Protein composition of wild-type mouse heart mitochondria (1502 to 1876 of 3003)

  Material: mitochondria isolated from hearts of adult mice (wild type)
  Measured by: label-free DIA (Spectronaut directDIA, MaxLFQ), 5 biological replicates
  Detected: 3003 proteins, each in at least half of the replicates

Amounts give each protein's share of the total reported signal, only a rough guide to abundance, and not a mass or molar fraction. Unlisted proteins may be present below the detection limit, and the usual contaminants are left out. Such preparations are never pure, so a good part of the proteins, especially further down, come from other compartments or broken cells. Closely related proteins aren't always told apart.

Uggt1: 3.4 ppm; Abcb6: 3.4 ppm; Blmh: 3.4 ppm; Golga1: 3.4 ppm, detected in 4 of 5; Rpl15: 3.4 ppm; Mcam: 3.4 ppm; Ftl1: 3.4 ppm; Tigar: 3.4 ppm; Lrrc10: 3.4 ppm; Nhlrc2: 3.4 ppm.
Sec61a1: 3.3 ppm; Hmgb2: 3.3 ppm; C8a: 3.3 ppm; Tpd52l2: 3.3 ppm; Ppp3ca: 3.3 ppm; Acbd3: 3.3 ppm; Usp9x: 3.3 ppm; Man1a1: 3.3 ppm; Eif3b: 3.3 ppm; Pltp: 3.3 ppm.
Myl9: 3.3 ppm; Elavl1: 3.3 ppm; Trmt5: 3.3 ppm; Glb1: 3.3 ppm; Hnrnpdl: 3.3 ppm, detected in 3 of 5; Ganab: 3.3 ppm; Add3: 3.3 ppm; Xdh: 3.3 ppm; Api5: 3.3 ppm; Steap4: 3.3 ppm.
Ipo5: 3.3 ppm; Eif2s3x: 3.3 ppm; F2: 3.2 ppm; Cox19: 3.2 ppm; Trappc3: 3.2 ppm; Psma3: 3.2 ppm; Insr: 3.2 ppm; Aars1: 3.2 ppm; Naprt: 3.2 ppm; Cops2: 3.2 ppm.
Rab14: 3.2 ppm; Rtn4: 3.2 ppm; Dusp3: 3.2 ppm; Npc2: 3.2 ppm; Lasp1: 3.2 ppm; Crls1: 3.2 ppm; Eloc: 3.2 ppm; Snap23: 3.2 ppm; Ddx6: 3.1 ppm; Blvrb: 3.1 ppm.
Rab22a: 3.1 ppm; Gde1: 3.1 ppm; Dad1: 3.1 ppm; Sntb2: 3.1 ppm; Aasdhppt: 3.1 ppm; Abhd12: 3.1 ppm; Fut11: 3.1 ppm; Acot8: 3.1 ppm; Rpl19: 3.1 ppm; Eif5: 3.1 ppm.
Ctbp1: 3.1 ppm; Prkar1a: 3.1 ppm; Dpp4: 3.1 ppm; Lclat1: 3.1 ppm; C5: 3.1 ppm; Actr3: 3.1 ppm; Dnm2: 3 ppm; Glg1: 3 ppm; Dpp7: 3 ppm; Ago2: 3 ppm.
Nudc: 3 ppm; Pi4ka: 3 ppm; Acacb: 3 ppm; Hnrnpm: 3 ppm; Gsk3b: 3 ppm; Hspb7: 3 ppm; Tdrkh: 3 ppm; Rbfa: 3 ppm; Psmd9: 3 ppm; Nap1l1: 3 ppm, detected in 4 of 5.
Hm13: 3 ppm; Sema4b: 3 ppm; Acot11: 3 ppm; Yars1: 3 ppm; Emc1: 3 ppm; Snrpd2: 3 ppm; Pfkfb2: 3 ppm; Fscn1: 3 ppm; Mthfd2l: 2.9 ppm; Eif4e: 2.9 ppm.
Camk2a: 2.9 ppm; Cdk5rap1: 2.9 ppm; Myot: 2.9 ppm; Itih1: 2.9 ppm; Cbx5: 2.9 ppm; Hpdl: 2.9 ppm; Hp1bp3: 2.9 ppm; Scamp3: 2.9 ppm; Msra: 2.9 ppm; Sik3: 2.9 ppm.
Prdx4: 2.9 ppm; Pdss2: 2.9 ppm; Icam1: 2.9 ppm; Scarb2: 2.9 ppm; Cd163: 2.9 ppm; Capns1: 2.9 ppm; Ppif: 2.9 ppm; Htt: 2.9 ppm; Rab6b: 2.9 ppm; Nipsnap3b: 2.9 ppm.
Capza2: 2.8 ppm; Aco1: 2.8 ppm; Tpt1: 2.8 ppm; Copb1: 2.8 ppm; Gmps: 2.8 ppm; Abcc9: 2.8 ppm; Cnp: 2.8 ppm; Slc25a24: 2.8 ppm; Khdrbs1: 2.8 ppm; Ptpn4: 2.8 ppm.
Csnk2a1: 2.8 ppm; Twf2: 2.8 ppm; Vapb: 2.8 ppm; Fbln5: 2.8 ppm, detected in 4 of 5; Scrn3: 2.8 ppm; Ctnnb1: 2.8 ppm; Apex1: 2.8 ppm; Sec22b: 2.8 ppm; Slc25a38: 2.8 ppm; Rbp4: 2.7 ppm.
Oplah: 2.7 ppm; Srp54: 2.7 ppm; Cacybp: 2.7 ppm; Ruvbl2: 2.7 ppm; Myh11: 2.7 ppm; Cacna1c: 2.7 ppm; Arfip1: 2.7 ppm; Rap2b: 2.7 ppm; Tkt: 2.7 ppm; Dync1i2: 2.7 ppm.
Mtch2: 2.7 ppm; Ranbp1: 2.7 ppm; Spcs3: 2.7 ppm; Pls3: 2.6 ppm; Emc2: 2.6 ppm; Glyr1: 2.6 ppm; Fastkd3: 2.6 ppm, detected in 4 of 5; Camk2d: 2.6 ppm; Sugt1: 2.6 ppm; Rpl18a: 2.6 ppm, detected in 4 of 5.
Nherf2: 2.6 ppm; P4ha1: 2.6 ppm; Ipo7: 2.6 ppm; Nsun2: 2.6 ppm; Serpinb6b: 2.6 ppm; Acss3: 2.6 ppm; Rilpl1: 2.6 ppm; Itgb3: 2.6 ppm; Kif13b: 2.6 ppm; Atp6v1h: 2.6 ppm.
Hectd3: 2.6 ppm; Mars1: 2.6 ppm; Trmt11: 2.6 ppm; Nt5c2: 2.6 ppm; Txnl1: 2.6 ppm; Bnip1: 2.6 ppm; Myh7b: 2.6 ppm; Prmt1: 2.6 ppm; Gsk3a: 2.6 ppm; Actn1: 2.6 ppm.
Dnaja2: 2.6 ppm; Mrpl48: 2.6 ppm; Esyt2: 2.6 ppm; Dgka: 2.5 ppm, detected in 4 of 5; Man2a1: 2.5 ppm; Esyt1: 2.5 ppm; Samhd1: 2.5 ppm; Nans: 2.5 ppm; Ufsp2: 2.5 ppm; Lpcat3: 2.5 ppm.
Plxnb2: 2.5 ppm; Snta1: 2.5 ppm; Dnaja4: 2.5 ppm; Vamp8: 2.5 ppm; Lrrc59: 2.5 ppm, detected in 4 of 5; Grb14: 2.5 ppm, detected in 3 of 5; Atl2: 2.5 ppm; Mtus1: 2.5 ppm; Abraxas2: 2.5 ppm; Icam2: 2.5 ppm.
Dpysl3: 2.5 ppm; Abcf2: 2.5 ppm; Smpdl3a: 2.5 ppm; Eea1: 2.4 ppm; Man2b1: 2.4 ppm; Ctnnd1: 2.4 ppm; Slc1a5: 2.4 ppm, detected in 4 of 5; Arcn1: 2.4 ppm; Mettl17: 2.4 ppm; Cr1l: 2.4 ppm.
Rnf123: 2.4 ppm; Tnpo1: 2.4 ppm; Fam98a: 2.4 ppm; F11r: 2.4 ppm; Fhod3: 2.4 ppm; Eif3a: 2.4 ppm; Mia3: 2.4 ppm; Rac2: 2.4 ppm; Oxa1l: 2.4 ppm; Col6a6: 2.4 ppm.
Egfr: 2.4 ppm; Map3k20: 2.4 ppm; Qsox1: 2.4 ppm; Lrrc39: 2.4 ppm; Hspb1: 2.4 ppm; Col1a1: 2.4 ppm; Lta4h: 2.4 ppm; Caprin1: 2.4 ppm; Gpcpd1: 2.4 ppm; Cpne3: 2.4 ppm.
Eng: 2.4 ppm; Tatdn1: 2.4 ppm; Pcbp2: 2.3 ppm; Zc3h15: 2.3 ppm; Mapk1: 2.3 ppm; Hnrnpul2: 2.3 ppm; Cstb: 2.3 ppm; Cyp4b1: 2.3 ppm, detected in 4 of 5; Mogs: 2.3 ppm; Cutc: 2.3 ppm.
Dek: 2.3 ppm, detected in 4 of 5; Dag1: 2.3 ppm; Plod1: 2.3 ppm; Lmnb1: 2.3 ppm; Sec13: 2.3 ppm; Gimap4: 2.3 ppm, detected in 3 of 5; Nae1: 2.3 ppm; Sh3bgrl: 2.3 ppm; Dctn4: 2.3 ppm; Lmf1: 2.3 ppm.
Pde6d: 2.3 ppm; Ncln: 2.3 ppm; Fastkd1: 2.3 ppm; Fmo1: 2.3 ppm; Dctn1: 2.3 ppm; Copb2: 2.3 ppm; Tpm3: 2.3 ppm; Sec23a: 2.3 ppm; Dlg1: 2.3 ppm, detected in 4 of 5; Cox4i2: 2.3 ppm.
Hnrnpl: 2.3 ppm, detected in 4 of 5; Cast: 2.3 ppm; Twnk: 2.3 ppm; Pank4: 2.3 ppm; Myct1: 2.3 ppm, detected in 4 of 5; Lonp2: 2.3 ppm; Ppil1: 2.3 ppm, detected in 4 of 5; Pcyt1a: 2.3 ppm; Fbxl20: 2.3 ppm; Tmtc3: 2.3 ppm.
Atp6v1a: 2.3 ppm; H2-Q10: 2.3 ppm; Pm20d1: 2.3 ppm; Sh3glb1: 2.3 ppm; Ddb1: 2.3 ppm; Adk: 2.3 ppm; Plin5: 2.3 ppm; Pgrmc2: 2.2 ppm; Mif: 2.2 ppm; Usp40: 2.2 ppm, detected in 4 of 5.
Acad10: 2.2 ppm; Serping1: 2.2 ppm; Apod: 2.2 ppm; Sfpq: 2.2 ppm; Hrg: 2.2 ppm; Ahcyl2/Ahcyl1: 2.2 ppm; Myg1: 2.2 ppm; Prune1: 2.2 ppm; 0610012G03Rik: 2.2 ppm; Tm9sf2: 2.2 ppm.
Rpl30: 2.2 ppm; Strap: 2.2 ppm; Ctnna3: 2.2 ppm; Cdc37: 2.2 ppm; Efhd2: 2.2 ppm; Phpt1: 2.2 ppm; Cops7a: 2.2 ppm; Prkag1: 2.2 ppm; Erlin1: 2.2 ppm; Entpd1: 2.2 ppm.
Lipa: 2.2 ppm; Gna13: 2.2 ppm; Anxa1: 2.1 ppm; Inhca: 2.1 ppm; Sytl4: 2.1 ppm; Prkar2a: 2.1 ppm; Agt: 2.1 ppm; Lcp1: 2.1 ppm; Nfix: 2.1 ppm; Fam98b: 2.1 ppm.
Psmc4: 2.1 ppm; Gnb3: 2.1 ppm; Ttc7b: 2.1 ppm; Poglut1: 2.1 ppm; Pals2: 2.1 ppm; Nedd4: 2.1 ppm; Eif3h: 2.1 ppm; Papln: 2.1 ppm; Hars1: 2.1 ppm; Abcf1: 2.1 ppm.
Krt18: 2.1 ppm, detected in 3 of 5; Cul3: 2.1 ppm; Aldh1a7: 2.1 ppm; Pex16: 2.1 ppm; Nomo1: 2.1 ppm; Nedd4l: 2.1 ppm; Abcg2: 2 ppm; Septin11: 2 ppm; Rragd: 2 ppm; Ywhag: 2 ppm.
Faf2: 2 ppm; Trmt1: 2 ppm; Bpgm: 2 ppm; Gnao1: 2 ppm; Fcgr1: 2 ppm, detected in 3 of 5; Vldlr: 2 ppm; Nckap1: 2 ppm; Ilk: 2 ppm; Lama4: 2 ppm; Ighg3: 2 ppm.
Sorbs2: 2 ppm; Metap2: 2 ppm; Ca3: 2 ppm; Flnb: 2 ppm; Tmx3: 2 ppm; Rap1gds1: 2 ppm; Cald1: 2 ppm; Araf: 2 ppm; Fasn: 2 ppm; Spag9: 2 ppm.
Vac14: 2 ppm; H6pd: 2 ppm; Vwa5a: 2 ppm; Ppic: 2 ppm; Rbmxl1/Rbmx: 2 ppm; Me2: 2 ppm; Mtcl1: 2 ppm; Phkb: 2 ppm; Kank2: 2 ppm; Gart: 2 ppm.
Actbl2: 2 ppm; Stat1: 2 ppm; Impa2: 2 ppm; Rpl10l/Rpl10: 2 ppm; Acbd5: 2 ppm; Eif4g1: 2 ppm; Tmem11: 2 ppm, detected in 4 of 5; Iqgap1: 1.9 ppm; Tagln2: 1.9 ppm; Lmod2: 1.9 ppm.
Crkl: 1.9 ppm; Parvb: 1.9 ppm; Upf1: 1.9 ppm; Rab5b: 1.9 ppm; Eif3e: 1.9 ppm; Ppa1: 1.9 ppm; Itfg1: 1.9 ppm; Hbs1l: 1.9 ppm; Agrn: 1.9 ppm; Slc25a27: 1.9 ppm.
Lipt2: 1.9 ppm; Nmt1: 1.9 ppm; Tjp1: 1.9 ppm; Ighv1-82: 1.9 ppm, detected in 4 of 5; Prkcsh: 1.9 ppm.